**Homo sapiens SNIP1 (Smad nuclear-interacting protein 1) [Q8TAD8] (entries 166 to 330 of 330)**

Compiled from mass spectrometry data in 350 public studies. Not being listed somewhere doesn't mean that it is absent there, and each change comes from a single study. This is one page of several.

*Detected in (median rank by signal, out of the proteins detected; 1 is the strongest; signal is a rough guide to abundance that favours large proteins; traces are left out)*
- HEK293 Flp-In cells — rank 4900 of 8400 (1 study)
- Ewing sarcoma cells — rank 4500 of 7300 (1 study)
- RC-K8 cells — rank 4700 of 7800 (1 study)
- LM2 cells — rank 4600 of 7400 (1 study)
- Kasumi-1 cells — rank 4100 of 5900 (1 study)
- A549-ACE2 cells — rank 4200 of 6300 (1 study)
- urothelial cells (Homo sapiens with BK polyomavirus) — rank 4600 of 7500 (1 study)
- lentoid bodies — rank 5000 of 8700 (1 study)
- MV4-11 cells — rank 4900 of 8400 (2 studies, 4600 to 5200)
- medulloblastoma — rank 4900 of 8200 (1 study)
- U1 cells (Homo sapiens with Human immunodeficiency virus 1) — rank 4300 of 6400 (1 study)
- NB4 cells — rank 4200 of 6000 (1 study)
- trophectoderm-like cells — rank 5000 of 8600 (1 study)
- iPSC-derived neuronal cells — rank 4700 of 7600 (1 study)
- medulloblastoma tumor — rank 4900 of 8300 (1 study)
- OCI-AML2 cells — rank 4200 of 6100 (1 study)
- DLD-1 cells — rank 5300 of 9300 (2 studies, 5100 to 5400)
- gastric cancer cell lines — rank 4800 of 7500 (1 study)
- Calu-3 cells — rank 4700 of 7400 (2 studies, 4500 to 5000)
- leukemic stem/progenitor cells — rank 4900 of 7800 (1 study)
- GAMG cells — rank 4800 of 7400 (1 study)
- SW1463 cells — rank 5200 of 8600 (1 study)
- IMR-90 cells — rank 4800 of 7500 (1 study)
- A549 cells — rank 5100 of 8100 (6 studies, 4000 to 6200)
- T47D cells — rank 4700 of 6900 (1 study)
- HaCaT cells — rank 5200 of 8400 (3 studies, 3900 to 5600)
- THP-1 macrophages — rank 4800 of 7100 (1 study)
- THP-1 macrophages (Homo sapiens with Vaccinia virus) — rank 4800 of 7200 (1 study)
- OCI-Ly1 cells — rank 5100 of 7900 (1 study)
- induced neurons — rank 5000 of 7600 (3 studies, 3300 to 6200)
- iPSC-derived cardiac cells — rank 4700 of 6800 (1 study)
- ARPE-19 cells — rank 5200 of 8300 (1 study)
- Calu-3 cells (Homo sapiens with Severe acute respiratory syndrome coronavirus 2) — rank 5000 of 7500 (2 studies, 4800 to 5100)
- SK-MEL-28 cells — rank 6000 of 11000 (1 study)
- MCF10A cells — rank 5100 of 7800 (2 studies, 4200 to 6100)
- KCNR cells — rank 5500 of 8700 (1 study)
- kidney tubular epithelial cells — rank 5600 of 9200 (1 study)
- renal proximal tubular epithelial cells (Homo sapiens with BK polyomavirus) — rank 5100 of 7500 (1 study)
- SEM cells — rank 5300 of 8100 (1 study)
- lymphoma cell lines — rank 5700 of 9100 (1 study)
- embryoid bodies — rank 5900 of 9500 (1 study)
- renal proximal tubular epithelial cells — rank 5200 of 7500 (1 study)
- iPSC-derived neural cells — rank 5500 of 8300 (1 study)
- head and neck squamous cell carcinoma tumor — rank 5800 of 9200 (1 study)
- HUVEC — rank 5600 of 8500 (1 study)
- endothelial colony forming cells — rank 5700 of 8300 (1 study)
- lung — rank 6200 of 9800 (2 studies, 6000 to 6300)
- iPSC-derived dopaminergic neurons — rank 6000 of 8800 (1 study)
- aortic endothelial cells — rank 6000 of 8600 (1 study)
- iPSC-derived macrophages — rank 6300 of 9100 (1 study)
- colorectal tumor — rank 6600 of 10000 (1 study)

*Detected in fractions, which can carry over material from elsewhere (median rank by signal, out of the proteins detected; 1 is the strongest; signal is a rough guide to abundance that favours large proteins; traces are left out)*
- U2OS cells, chromatin — rank 890 of 3600 (2 studies, 860 to 920)
- Huh7 cells, nucleus — rank 1100 of 4200 (1 study)
- HEK293 cells, chromatin — rank 1200 of 4500 (1 study)
- RPE1 cells, chromatin — rank 1200 of 4600 (1 study)
- HEK293F cells, nucleus — rank 1400 of 5100 (1 study)

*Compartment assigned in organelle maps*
- nucleus — U2OS cells, NCI-H1568 cells, NCI-H2009 cells, NCI-H727 cells, Flp-In 293 cells, HEK293 cells, CFBE41o- cells
- nucleus, including speckles — HCC827 cells, MCF7 cells, NCI-H322 cells, U251 cells

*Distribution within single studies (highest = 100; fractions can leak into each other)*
- HCC1187 cells 100, HCC1569 cells 76, BT-549 cells 74, HCC1954 cells 70, down to HCC1937 cells 53
- MDA-MB-468 cells 100, BT-549 cells 69, MDA-MB-453 cells 61, HCC1937 cells 56, down to SUM185PE cells 42
- KYSE-270 cells 100, COR-L24 cells 65, SU.86.86 cells 56, TT cells 33
- LPS141 cells 100, BLM cells 76, SK-MEL-147 cells 76, Jurkat cells 71, down to NCI-H1975 cells 43
- fractions of neural stem cells: nucleus 100, whole 18, cytosol 14

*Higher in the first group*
- CR-1-31-B (10 nM, 36 h) vs DMSO, in human A375 melanoma cells: 1.5x (n=4)
- triple-negative breast tumor vs matched adjacent non-tumor tissue, in surgically resected breast tissue from patients with triple-negative breast cancer: 1.9x (n=9)
- covalent PIN1 inhibitor CL41 vs DMSO, in cultured human cells: 1.6x (n=2)
- covalent PIN1 inhibitor CL71 vs DMSO, in cultured human cells: 1.4x (n=2)
- LIN28B siRNA vs non-targeting control siRNA, in human Daoy medulloblastoma cells: 1.6x (n=3)
- embryoid bodies vs iPSCs, in embryoid bodies differentiated from human hi12 iPSCs vs human hi12 induced pluripotent stem cells: 1.4x (n=3)
- neoplastic parenchyma vs histologically healthy acinar parenchyma, in microdissected parenchymal regions of pancreas from pancreatic ductal adenocarcinoma patients: 2.5x (n=9)
- 5 µM FRB56 vs untreated, in patient-derived GNS166 glioma stem cells cultured as adherent neural stem cell cultures: 1.9x (n=4)
- chronic heat stress 39 °C for 1 day vs 37 °C, wild type, in human HEK293T cells: 1.6x (n=3)
- elesclomol with CuCl2 vs vehicle (DMSO), in human HT-1080 fibrosarcoma cells: 2x (n=3)
- 25 µM mitragynine (24 h) vs DMSO vehicle, in human HT-29 colorectal adenocarcinoma cells: 1.5x (n=5)
- 50 µM mitragynine (24 h) vs DMSO vehicle, in human HT-29 colorectal adenocarcinoma cells: 2.3x (n=5)
- FAM134A/B/C, TEX264 and CCPG1 quintuple knockout vs wild type, in day-12 induced neurons derived from human H9 embryonic stem cells: 1.4x (n=3)
- iPSC 201B7 vs parental dermal fibroblasts, in human induced pluripotent stem cells 201B7 vs human dermal fibroblasts HDF1388 in culture: 2.7x (n=3)
- day 3 of neuronal differentiation vs undifferentiated iPSCs, in human KOLF2.1J iPSCs differentiated into neurons in culture: 1.6x (n=5)
- day 14 of neuronal differentiation vs undifferentiated iPSCs, in human KOLF2.1J iPSCs differentiated into neurons in culture: 1.9x (n=5)
- day 21 of neuronal differentiation vs undifferentiated iPSCs, in human KOLF2.1J iPSCs differentiated into neurons in culture: 1.6x (n=5)
- day 5 vs day 0 of doxycycline-induced NGN3 differentiation, in human NGN3-inducible iPSC-derived neurons (NGN3m line) differentiated in culture: 1.6x (n=3)
- day 5 vs day 3 of doxycycline-induced NGN3 differentiation, in human NGN3-inducible iPSC-derived neurons (NGN3m line) differentiated in culture: 1.7x (n=3)
- day 4 of differentiation vs day 0 iPSCs, in human Ff-I01 iPSCs differentiated into hepatocyte-like cells in 2D culture: 1.7x (n=2)
- day 7 of differentiation vs day 0 iPSCs, in human Ff-I01 iPSCs differentiated into hepatocyte-like cells in 2D culture: 2.3x (n=3)
- day 9 of differentiation vs day 0 iPSCs, in human Ff-I01 iPSCs differentiated into hepatocyte-like cells in 2D culture: 1.8x (n=3)
- day 11 of differentiation vs day 0 iPSCs, in human Ff-I01 iPSCs differentiated into hepatocyte-like cells in 2D culture: 1.7x (n=3)
- large cell neuroendocrine carcinoma vs adenocarcinoma, in early-stage non-small cell lung cancer tumours: 1.3x (n=10)
- Pladienolide B (1.5 nM, 48 h) vs untreated, in human SW620 colorectal adenocarcinoma cells: 1.5x (n=3)

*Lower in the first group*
- 22Rv1 prostate cancer cells vs benign RWPE-1 cells, both in MEM, in human 22Rv1 prostate cancer cells vs human RWPE-1 benign prostate epithelial cells: 1.7x (n=3)
- bleomycin (60 ug/mL, 72 h) vs DMSO control, in human A549 lung adenocarcinoma cells: 2x (n=5)
- EBV infection (28 days) vs uninfected, in primary B cells isolated from human peripheral blood and cultured: 1.4x (n=3)
- cysteine-free medium vs complete medium (24 h), in human HEK293T cells: 1.6x (n=4)
- Inflachromene (5 days) vs untreated, in proliferative early-passage human IMR90 lung fibroblasts: 1.8x (n=3)
- day 1 vs day 0 of neuronal differentiation, in H9 human embryonic stem cells differentiating into induced neurons by NGN2 induction: 1.5x (n=2)
- day 2 vs day 0 of neuronal differentiation, in H9 human embryonic stem cells differentiating into induced neurons by NGN2 induction: 1.7x (n=2)
- day 4 vs day 0 of neuronal differentiation, in H9 human embryonic stem cells differentiating into induced neurons by NGN2 induction: 1.6x (n=2)
- day 6 vs day 0 of neuronal differentiation, in H9 human embryonic stem cells differentiating into induced neurons by NGN2 induction: 1.8x (n=2); this study has 3 more such comparisons
- iPSC-derived endothelial cells (day 21) vs undifferentiated iPSCs, in human iPSC-derived endothelial cells vs human induced pluripotent stem cells: 2.6x (n=3)
- day 17 of differentiation vs day 0, in human induced pluripotent stem cells differentiated into keratinocytes in culture: 1.7x (n=5)
- heat shock (0 h recovery) vs mock shock, in NP-40-soluble proteins of human K562 cells: 1.8x (n=3)
- heat shock (1 h recovery) vs mock shock, in NP-40-soluble proteins of human K562 cells: 1.5x (n=3)
- ATP6V1E1 knockdown vs non-targeting control, in lysosomes isolated by Lyso-IP from human K562 CRISPRi cells (total lysosomal extract): 2x (n=3)
- differentiation day 4 (96 h) vs proliferating myoblasts (day -1), in immortalized human KM155C25 skeletal muscle satellite cells: 1.4x (n=3)
- LNCaP prostate cancer cells vs benign RWPE-1 cells, both in MEM, in human LNCaP prostate cancer cells vs human RWPE-1 benign prostate epithelial cells: 2.2x (n=3)
- palbociclib (7 days) vs DMSO, in serum-containing medium, in human MDA-MB-231 breast cancer cells: 2x (n=2)
- palbociclib (7 days) vs DMSO, serum-free medium for the last 24 h, in human MDA-MB-231 breast cancer cells: 2x (n=3)
- MEK inhibitor (72 h) vs DMSO, in human high-grade serous ovarian cancer cells: quantified only in DMSO (n=3)
- 10 µM TBBPA vs DMSO (8 days), in in vitro differentiated human SGBS adipocytes: 1.6x (n=4)
- aging vs control, in human WI-38 fibroblast cells: 1.7x

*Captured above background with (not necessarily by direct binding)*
- RNPS1 C-terminal deletion-TurboID vs NLS-TurboID control, in streptavidin pull-downs of biotinylated proteins from human HEK293 Flp-In T-REx cells expressing FLAG-TurboID constructs: quantified only in RNPS1 DelC (n=4)
- organic solvent extraction followed by Ti4+-IMAC capture vs total cell lysate, in human 293T cells: 29x (n=3)
- organic solvent extraction of cross-linked nucleic acid-protein complexes vs total cell lysate, in human 293T cells: 4.2x (n=3)
- K1 anti-dsRNA antibody pull-down vs control, after RNase T1 treatment, in anti-dsRNA antibody pull-downs from RNase T1-treated human HEK293T cell lysate: 13x (n=4)
- oligo-pS94-NME1 bait vs pS94-NME1 bait, in NME1 pull-downs from human HEK293T cell lysate: quantified only in oligo-pS94-NME1 (n=4, technical repeats)
- GFP-PP1-NIPP1 pull-down vs GFP alone, in anti-GFP pull-downs from human HEK293T cells: quantified only in GFP-PP1-NIPP1 (n=3)
- SRSF7-GFP pull-down vs GFP alone, both with DMSO-free untreated cells, in anti-GFP pull-downs from human MDA-MB-231 cells expressing SRSF7-GFP vs anti-GFP pull-downs from human MDA-MB-231 cells expressing GFP: quantified only in SRSF7-GFP DMSO (n=4)
- CXXC1 pull-down vs IgG control, in anti-IgG, anti-CXXC1 and anti-SETD1 immunoprecipitations from human multiple myeloma cells: quantified only in CXXC1 IP (n=4)

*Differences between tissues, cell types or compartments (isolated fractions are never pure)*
- nucleus vs cytosol, resting cells, in Homo sapiens CD4+ T cells: 5.7x higher (n=3)
- nuclear fraction vs cytoplasmic fraction, in Homo sapiens HEK293F cells: 16x higher (n=4)
- HT-29 cells vs iPSCs, in Homo sapiens: 1.6x higher (n=3)
- HUVECs vs iPSCs, in Homo sapiens: 2.8x lower (n=3)
- nucleus vs whole cell input, in human neural stem cells: 4.7x higher (n=4)
- nucleus vs cytosol, in human neural stem cells: 6.7x higher (n=4)

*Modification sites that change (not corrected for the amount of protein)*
- S128 phosphorylation (Q8TAD8): vvDD-IL2 vaccinia virus infection vs mock, in human PANC-1 pancreatic carcinoma cells: 1.7x higher (n=4)
- S128 phosphorylation (Q8TAD8): DYRK1B-SFB overexpression (doxycycline, 36 h) vs DYRK1B control line, in human RPE1 epithelial cells: 2.4x lower (n=2)
- S128 phosphorylation (Q8TAD8): kinase-dead DYRK1A(K188R)-SFB vs wild-type DYRK1A-SFB overexpression, in human RPE-1 retinal pigment epithelial cells: 2x higher (n=4)
- S128 phosphorylation (Q8TAD8): 1 day vs 0 min of differentiation, in human pluripotent stem cells differentiating into cerebral organoids: 1.4x higher (n=4)
- S128 phosphorylation (Q8TAD8): 4 days vs 0 min of differentiation, in human pluripotent stem cells differentiating into cerebral organoids: 1.8x higher (n=4)
- S128 phosphorylation (Q8TAD8): 8 days vs 0 min of differentiation, in human pluripotent stem cells differentiating into cerebral organoids: 2.1x higher (n=4)
- S153 phosphorylation (Q8TAD8): monkeypox virus infection (24 h) vs mock, in human foreskin fibroblast HFF-1 cells: 10x higher (n=5)
- S153 phosphorylation (Q8TAD8): SCF (30 min) vs untreated, in human skin-derived mast cells cultured from skin: 2.4x lower (n=3)
- S153 phosphorylation (Q8TAD8): SCF (30 min) vs untreated, in human skin-derived mast cells cultured from foreskin tissue: 2.4x lower (n=3)
- S159 phosphorylation (Q8TAD8): DYRK1B-SFB overexpression (doxycycline, 36 h) vs DYRK1B control line, in human RPE1 epithelial cells: 3.3x higher (n=2)
- S159 phosphorylation (Q8TAD8): 4 days vs 0 min of differentiation, in human pluripotent stem cells differentiating into cerebral organoids: 1.5x higher (n=4)
- S159 phosphorylation (Q8TAD8): 8 days vs 0 min of differentiation, in human pluripotent stem cells differentiating into cerebral organoids: 1.5x higher (n=4)
- S202 phosphorylation (Q8TAD8): MRTX1257 (24 h) vs DMSO, in human NCI-H358 lung cancer cells: 1.3x higher (n=4)
- S202 phosphorylation (Q8TAD8): MRTX1257 (24 h) vs DMSO, in human MIA PaCa-2 pancreatic cancer cells: 2.1x higher (n=4)
- S202 phosphorylation (Q8TAD8): vvDD-IL2 vaccinia virus infection vs mock, in human PANC-1 pancreatic carcinoma cells: 1.7x higher (n=4)
- S202 phosphorylation (Q8TAD8): 10 µM L41 (72 h) vs untreated, in human U251 glioblastoma cells: 1.9x higher (n=4)
- S229 phosphorylation (Q8TAD8): 10% serum (10 min) vs untreated, in human ML-1 cells: 5.2x higher (n=4)
- S35 phosphorylation (Q8TAD8): activation for 6 h vs unstimulated, in human Jurkat T cells: 1.8x lower (n=3)
- S35 phosphorylation (Q8TAD8): okadaic acid vs untreated, in human retinal pigment epithelial cells: 1.4x lower (n=3)
- S35 phosphorylation (Q8TAD8): LB-100 (4 µM, 12 h) vs untreated, in human SW-480 colorectal adenocarcinoma cells: 1.7x lower (n=4)
- S394 phosphorylation (Q8TAD8): cardiac progenitor cell EVs (30 min) vs PBS, in human HMEC-1 microvascular endothelial cells: 2.9x higher (n=3)
- S49 phosphorylation (Q8TAD8): okadaic acid vs untreated, in human retinal pigment epithelial cells: 1.3x lower (n=3)
- S49 phosphorylation (Q8TAD8): differentiated adipocytes (solvent) vs preadipocytes, in differentiated human SGBS adipocytes at day 12 vs human SGBS preadipocytes: 2.2x lower (n=4)
- S52 phosphorylation (Q8TAD8): MRTX1257 (72 h) vs DMSO, in human NCI-H358 lung cancer cells: 1.5x higher (n=4)
- S52 phosphorylation (Q8TAD8): activation for 15 min vs unstimulated, in human Jurkat T cells: 1.6x higher (n=3)
- S52 phosphorylation (Q8TAD8): activation for 6 h vs unstimulated, in human Jurkat T cells: 2.5x higher (n=3)
- S52 phosphorylation (Q8TAD8): z-VAD-FMK added to carfilzomib vs carfilzomib alone, in human MM.1S multiple myeloma cells: 1.6x lower (n=3)
- S52 phosphorylation (Q8TAD8): 2 µM rosiglitazone vs solvent control, in differentiated human SGBS adipocytes at day 12: 2.1x higher (n=4)
- S52 phosphorylation (Q8TAD8): differentiated adipocytes (solvent) vs preadipocytes, in differentiated human SGBS adipocytes at day 12 vs human SGBS preadipocytes: 2.8x lower (n=4)
- S54 phosphorylation (Q8TAD8): CT45 siRNA vs control siRNA, carboplatin, in human 59M ovarian cancer cells: 1.8x higher (n=4)
- S54 phosphorylation (Q8TAD8): z-VAD-FMK added to carfilzomib vs carfilzomib alone, in human MM.1S multiple myeloma cells: 1.6x lower (n=3)
- S54 phosphorylation (Q8TAD8): 2 µM rosiglitazone vs solvent control, in differentiated human SGBS adipocytes at day 12: 1.5x higher (n=4)
- S54 phosphorylation (Q8TAD8): differentiated adipocytes (solvent) vs preadipocytes, in differentiated human SGBS adipocytes at day 12 vs human SGBS preadipocytes: 2.5x lower (n=4)
- S54 phosphorylation (Q8TAD8): SCF (8 min) vs untreated, in human skin-derived mast cells cultured from skin: quantified only in SCF 8 min (n=3)
- S54 phosphorylation (Q8TAD8): SCF (8 min) vs untreated, in human skin-derived mast cells cultured from foreskin tissue: quantified only in SCF 8 min (n=3)
- S74 phosphorylation (Q8TAD8): okadaic acid vs untreated, in human retinal pigment epithelial cells: 1.4x lower (n=3)
- S74 and/or S76 phosphorylation (Q8TAD8): monkeypox virus infection (12 h) vs mock, in human foreskin fibroblast HFF-1 cells: 1.9x higher (n=5)
- S76 phosphorylation (Q8TAD8): USP7 inhibitor (2 h) vs untreated, in human retinal pigment epithelial cells: 1.3x lower (n=3)
- S76 phosphorylation (Q8TAD8): okadaic acid vs untreated, in human retinal pigment epithelial cells: 1.3x lower (n=3)
- S76 phosphorylation (Q8TAD8): LB-100 (4 µM, 12 h) vs untreated, in human SW-480 colorectal adenocarcinoma cells: 2.5x lower (n=4)
- T57 phosphorylation (Q8TAD8): YBX1 shRNA knockdown vs non-targeting shRNA, in human HEL erythroleukemia cells carrying JAK2 V617F: 5.4x lower (n=4)
- T57 phosphorylation (Q8TAD8): IGF-1 (10 nM, 15 min) vs unstimulated, in human SH-SY5Y neuroblastoma cells, serum-starved for 4 h: 1.6x lower (n=6)